**Proteins co-purifying with FLAG-tagged RNA polymerase IV largest subunit (NRPD1) from Arabidopsis thaliana flowers**

RNA polymerase IV is a plant-specific relative of Pol II. It transcribes transposons and repeats into precursors that RDR2 copies into double-stranded RNA, which is processed into 24-nt siRNAs that guide DNA methylation. Flowers of nrpd1-3 null mutants complemented with a wild-type NRPD1 carrying a 3xFLAG tag were immunoprecipitated with anti-FLAG. The same pull-down from untagged nrpd1-3 flowers serves as the background control.

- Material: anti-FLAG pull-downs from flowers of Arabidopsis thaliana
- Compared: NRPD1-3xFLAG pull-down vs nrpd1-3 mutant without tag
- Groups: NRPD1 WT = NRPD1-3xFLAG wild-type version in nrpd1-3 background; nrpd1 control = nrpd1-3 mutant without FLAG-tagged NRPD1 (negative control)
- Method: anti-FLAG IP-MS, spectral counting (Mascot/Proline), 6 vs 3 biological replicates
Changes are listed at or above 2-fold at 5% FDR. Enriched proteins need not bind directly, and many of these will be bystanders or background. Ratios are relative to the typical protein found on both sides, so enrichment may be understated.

Of 2168 proteins tested, 100 were enriched.

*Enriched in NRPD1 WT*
{"gene_or_accession": "U2AF65B", "name": "Splicing factor U2af large subunit B", "factor": "12x", "q": 0.0002}
{"gene_or_accession": "MED16", "name": "Mediator of RNA polymerase II transcription subunit 16", "factor": "11x", "q": 0.0005}
{"gene_or_accession": "RH40", "name": "DEAD-box ATP-dependent RNA helicase 40", "factor": "10x", "q": 0.0003}
{"gene_or_accession": "MED12", "name": "Mediator of RNA polymerase II transcription subunit 12", "factor": "9x", "q": 0.003}
{"gene_or_accession": "DEGP9", "name": "Protease Do-like 9", "factor": "8.9x", "q": 0.0009}
{"gene_or_accession": "RPS25E", "name": "Small ribosomal subunit protein eS25w", "factor": "7.8x", "q": 0.002}
{"gene_or_accession": "AT5G20160", "name": "Ribosomal protein L7Ae/L30e/S12e/G...", "factor": "7.3x", "q": 0.006}
{"gene_or_accession": "At3g49601", "name": "unknown protein", "factor": "7.3x", "q": 0.03}
{"gene_or_accession": "PDS5A", "name": "Sister chromatid cohesion protein PDS5 homolog A", "factor": "7.3x", "q": 0.0009}
{"gene_or_accession": "U2A'", "name": "U2 small nuclear ribonucleoprotein A'", "factor": "6.9x", "q": 0.01}
{"gene_or_accession": "AT3G03340", "name": "LUC7 related protein, Symbols: UNE6", "factor": "6.9x", "q": 0.01}
{"gene_or_accession": "At3g23900", "name": "RNA recognition motif (RRM)-contai...", "factor": "6.8x", "q": 0.03}
{"gene_or_accession": "RIN1", "name": "RuvB-like protein 1", "factor": "6.4x", "q": 0.02}
{"gene_or_accession": "At2g16940", "name": "Splicing factor, CC1-like", "factor": "6.3x", "q": 0.0007}
{"gene_or_accession": "At5g28740", "name": "Tetratricopeptide repeat (TPR)-lik...", "factor": "6.3x", "q": 0.009}
{"gene_or_accession": "UPF1", "name": "Regulator of nonsense transcripts 1 homolog", "factor": "6.2x", "q": 0.007}
{"gene_or_accession": "NRPB5A", "name": "DNA-directed RNA polymerases II and IV subunit 5A", "factor": "6.2x", "q": 0.0005}
{"gene_or_accession": "At1g75560", "name": "zinc knuckle (CCHC-type) family pr...", "factor": "5.6x", "q": 0.02}
{"gene_or_accession": "CKA2", "name": "Casein kinase II subunit alpha-2", "factor": "5.4x", "q": 0.02}
{"gene_or_accession": "At1g52360", "name": "Coatomer subunit beta'-2", "factor": "5.3x", "q": 0.03}
{"gene_or_accession": "At5g09880", "name": "Splicing factor, CC1-like", "factor": "5.2x", "q": 0.001}
{"gene_or_accession": "PLDALPHA1", "name": "Phospholipase D alpha 1", "factor": "5.2x", "q": "7e-05"}
{"gene_or_accession": "At2g38770", "name": "P-loop containing nucleoside triph...", "factor": "5.1x", "q": 0.004}
{"gene_or_accession": "FIB1", "name": "rRNA 2'-O-methyltransferase fibrillarin 1", "factor": "5.1x", "q": 0.02}
{"gene_or_accession": "HXK1", "name": "Hexokinase-1", "factor": "5.1x", "q": 0.03}
{"gene_or_accession": "RH5", "name": "DEAD-box ATP-dependent RNA helicase 5", "factor": "4.9x", "q": 0.007}
{"gene_or_accession": "RBCS-1A", "name": "Ribulose bisphosphate carboxylase small subunit 1A, chloroplastic", "factor": "4.9x", "q": 0.02}
{"gene_or_accession": "PRP8A", "name": "Pre-mRNA-processing-splicing factor 8A", "factor": "4.6x", "q": 0.007}
{"gene_or_accession": "CLO/GFL", "name": "110 kDa U5 small nuclear ribonucleoprotein component CLO", "factor": "4.5x", "q": 0.0005}
{"gene_or_accession": "AT4G20440", "name": "small nuclear ribonucleoprotein as...", "factor": "4.3x", "q": 0.02}
{"gene_or_accession": "At2g21390", "name": "Coatomer subunit alpha-2", "factor": "4.3x", "q": 0.03}
{"gene_or_accession": "PGK1", "name": "Phosphoglycerate kinase 1, chloroplastic", "factor": "4.2x", "q": 0.02}
{"gene_or_accession": "At1g80930", "name": "MIF4G domain-containing protein / ...", "factor": "4.2x", "q": 0.02}
{"gene_or_accession": "RH37", "name": "DEAD-box ATP-dependent RNA helicase 37", "factor": "4.2x", "q": 0.01}
{"gene_or_accession": "CAC3", "name": "Acetyl-coenzyme A carboxylase carboxyl transferase subunit alpha, chloroplastic", "factor": "3.9x", "q": 0.002}
{"gene_or_accession": "RH7", "name": "DEAD-box ATP-dependent RNA helicase 7", "factor": "3.9x", "q": 0.005}
{"gene_or_accession": "TUBB7", "name": "Tubulin beta-7 chain", "factor": "3.7x", "q": 0.02}
{"gene_or_accession": "SR45", "name": "Serine/arginine-rich splicing factor SR45", "factor": "3.7x", "q": 0.01}
{"gene_or_accession": "FLR1", "name": "Leucine-rich repeat protein FLOR 1", "factor": "3.6x", "q": 0.007}
{"gene_or_accession": "AT5G19770.1-AT5G19780.1", "name": "tubulin alpha-3, Symbo...", "factor": "3.6x", "q": 0.02}
{"gene_or_accession": "APX1", "name": "L-ascorbate peroxidase 1, cytosolic", "factor": "3.4x", "q": 0.007}
{"gene_or_accession": "OVA5", "name": "Lysine--tRNA ligase, chloroplastic/mitochondrial", "factor": "3.3x", "q": 0.01}
{"gene_or_accession": "At5g07030", "name": "Eukaryotic aspartyl protease famil...", "factor": "3.3x", "q": 0.01}
{"gene_or_accession": "accD", "name": "Acetyl-coenzyme A carboxylase carboxyl transferase subunit beta, chloroplastic", "factor": "3.2x", "q": 0.01}
{"gene_or_accession": "At2g40290", "name": "Eukaryotic translation initiation factor 2 subunit alpha homolog", "factor": "3.2x", "q": 0.03}
{"gene_or_accession": "BRR2A", "name": "DExH-box ATP-dependent RNA helicase DExH12", "factor": "3.2x", "q": 0.002}
{"gene_or_accession": "SCL30", "name": "Serine/arginine-rich SC35-like splicing factor SCL30", "factor": "3.2x", "q": 0.03}
{"gene_or_accession": "At4g31480/At4g31490", "name": "Coatomer subunit beta-1", "factor": "3.1x", "q": 0.02}
{"gene_or_accession": "ECR", "name": "Very-long-chain enoyl-CoA reductase", "factor": "3.1x", "q": 0.02}
{"gene_or_accession": "MS1", "name": "5-methyltetrahydropteroyltriglutamate--homocysteine methyltransferase 1", "factor": "3.1x", "q": 0.004}
{"gene_or_accession": "At5g67630", "name": "P-loop containing nucleoside triph...", "factor": "3x", "q": 0.02}
{"gene_or_accession": "At4g35785", "name": "RNA-binding (RRM/RBD/RNP motifs) f...", "factor": "3x", "q": 0.02}
{"gene_or_accession": "AT2G04520", "name": "Nucleic acid-binding, OB-fold-like...", "factor": "3x", "q": 0.02}
{"gene_or_accession": "GAPB", "name": "Glyceraldehyde-3-phosphate dehydrogenase GAPB, chloroplastic", "factor": "2.9x", "q": 0.05}
{"gene_or_accession": "FTSHI1", "name": "Probable inactive ATP-dependent zinc metalloprotease FTSHI 1, chloroplastic", "factor": "2.9x", "q": 0.009}
{"gene_or_accession": "AT1G07660.1-AT1G07820.1-AT2G28740.1-AT3G", "name": "", "factor": "2.9x", "q": 0.005}
{"gene_or_accession": "RPL23AA/RPL23AB", "name": "Large ribosomal subunit protein uL23z", "factor": "2.9x", "q": 0.03}
{"gene_or_accession": "At1g04430", "name": "Probable methyltransferase PMT8", "factor": "2.8x", "q": 0.04}
{"gene_or_accession": "DEK4", "name": "DEK domain-containing chromatin-associated protein 4", "factor": "2.7x", "q": 0.007}
{"gene_or_accession": "AT3G61820.1", "name": "Eukaryotic aspartyl protease famil...", "factor": "2.7x", "q": 0.03}
{"gene_or_accession": "CIP1", "name": "COP1-interactive protein 1", "factor": "2.7x", "q": 0.01}
{"gene_or_accession": "ATCG00860.1-ATCG01280.1", "name": "Chloroplast Ycf2", "factor": "2.7x", "q": 0.03}
{"gene_or_accession": "EIF4A3", "name": "Eukaryotic initiation factor 4A-III homolog", "factor": "2.6x", "q": 0.007}
{"gene_or_accession": "At1g13690", "name": "ATPase E1, Symbols: ATE1", "factor": "2.5x", "q": 0.04}
{"gene_or_accession": "NAA15", "name": "N-terminal acetyltransferase A complex auxiliary subunit NAA15", "factor": "2.5x", "q": 0.001}
{"gene_or_accession": "ATCG01130.1-ATCG01000.1", "name": "Ycf1 protein, Symbols:...", "factor": "2.2x", "q": 0.005}
{"gene_or_accession": "OEP24B", "name": "Outer envelope pore protein 24B, chloroplastic", "factor": "2.2x", "q": 0.05}
{"gene_or_accession": "PRL1", "name": "Protein pleiotropic regulatory locus 1", "factor": "2.1x", "q": 0.03}

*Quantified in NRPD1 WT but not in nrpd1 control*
{"symbol": "NRPD1", "protein_name": "DNA-directed RNA polymerase IV subunit 1", "replicates_detected": "6/6"}
{"symbol": "NRPD2", "protein_name": "DNA-directed RNA polymerases IV and V subunit 2", "replicates_detected": "6/6"}
{"symbol": "RDR2", "protein_name": "RNA-dependent RNA polymerase 2", "replicates_detected": "6/6"}
{"symbol": "NRPB3", "protein_name": "DNA-directed RNA polymerases II, IV and V subunit 3", "replicates_detected": "6/6"}
{"symbol": "NRPD4", "protein_name": "DNA-directed RNA polymerases IV and V subunit 4", "replicates_detected": "6/6"}
{"symbol": "NRPD7", "protein_name": "DNA-directed RNA polymerase IV subunit 7", "replicates_detected": "6/6"}
{"symbol": "NRPD5B", "protein_name": "DNA-directed RNA polymerases IV and V subunit 5B", "replicates_detected": "6/6"}
{"symbol": "U2AF65A", "protein_name": "Splicing factor U2af large subunit A", "replicates_detected": "6/6"}
{"symbol": "RH35", "protein_name": "DEAD-box ATP-dependent RNA helicase 35", "replicates_detected": "6/6"}
{"symbol": "CLSY1", "protein_name": "SNF2 domain-containing protein CLASSY 1", "replicates_detected": "6/6"}
{"symbol": "NRPD3B", "protein_name": "DNA-directed RNA polymerases IV and V subunit 3B", "replicates_detected": "6/6"}
{"symbol": "At5g41770", "protein_name": "crooked neck protein, putative / c...", "replicates_detected": "6/6"}
{"symbol": "At5g52882", "protein_name": "P-loop containing nucleoside triph...", "replicates_detected": "6/6"}
{"symbol": "MED14", "protein_name": "Mediator of RNA polymerase II transcription subunit 14", "replicates_detected": "6/6"}
{"symbol": "RH42", "protein_name": "DEAD-box ATP-dependent RNA helicase 42", "replicates_detected": "6/6"}
{"symbol": "At5g64270", "protein_name": "splicing factor, putative", "replicates_detected": "6/6"}
{"symbol": "RSZ21", "protein_name": "Serine/arginine-rich splicing factor RSZ21", "replicates_detected": "6/6"}
{"symbol": "APUM24", "protein_name": "Pumilio homolog 24", "replicates_detected": "6/6"}
{"symbol": "CLSY3", "protein_name": "SNF2 domain-containing protein CLASSY 3", "replicates_detected": "6/6"}
{"symbol": "NRPB11", "protein_name": "DNA-directed RNA polymerases II, IV and V subunit 11", "replicates_detected": "6/6"}
{"symbol": "RH27", "protein_name": "DEAD-box ATP-dependent RNA helicase 27", "replicates_detected": "6/6"}
{"symbol": "AT1G70770.1", "protein_name": "Protein of unknown function DUF235...", "replicates_detected": "6/6"}
{"symbol": "DDL", "protein_name": "FHA domain-containing protein DDL", "replicates_detected": "6/6"}
{"symbol": "MED13", "protein_name": "Mediator of RNA polymerase II transcription subunit 13", "replicates_detected": "6/6"}
{"symbol": "RDM4", "protein_name": "RNA-directed DNA methylation 4", "replicates_detected": "6/6"}
{"symbol": "At2g44200", "protein_name": "CBF1-interacting co-repressor CIR,...", "replicates_detected": "6/6"}
{"symbol": "NRPB9A", "protein_name": "DNA-directed RNA polymerases II, IV and V subunit 9A", "replicates_detected": "6/6"}
{"symbol": "At3g18790", "protein_name": "unknown protein", "replicates_detected": "6/6"}
{"symbol": "AGO1", "protein_name": "Protein argonaute 1", "replicates_detected": "6/6"}
{"symbol": "rps4", "protein_name": "Small ribosomal subunit protein uS4c", "replicates_detected": "6/6"}
{"symbol": "RS40/RS41", "protein_name": "Serine/arginine-rich splicing factor RS40", "replicates_detected": "6/6"}
{"symbol": "NRPB10", "protein_name": "DNA-directed RNA polymerases II, IV and V subunit 10", "replicates_detected": "6/6"}

The bait and other Pol IV subunits were detected only with the tagged bait, including NRPD2, NRPB3, NRPD4, NRPD7, NRPD5B and NRPD3B. The same holds for the partner RDR2 and the recruitment factor CLSY1, matching the known composition of the Pol IV–RDR2 complex. Many splicing factors (U2AF65A/B, SR45, SCL30, RS40) and Mediator subunits were also enriched, and some of these may be nonspecific nuclear binders rather than stable partners. The six tagged-bait replicates are two repeats from each of three independent transgenic lines.